Title: CTHT_0067960 (Ubiquitin carboxyl-terminal hydrolase), Chaetomium thermophilum

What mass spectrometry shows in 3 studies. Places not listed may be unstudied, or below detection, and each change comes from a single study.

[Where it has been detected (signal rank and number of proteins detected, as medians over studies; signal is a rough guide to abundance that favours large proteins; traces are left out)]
  cultured cells  #1800 of 5000 (1 study)
  mycelium  #1700 of 3700 (1 study)

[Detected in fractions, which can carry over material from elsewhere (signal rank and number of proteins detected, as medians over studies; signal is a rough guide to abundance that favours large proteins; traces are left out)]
  cultured cells, high-molecular-weight SEC fractions  #560 of 3000 (1 study)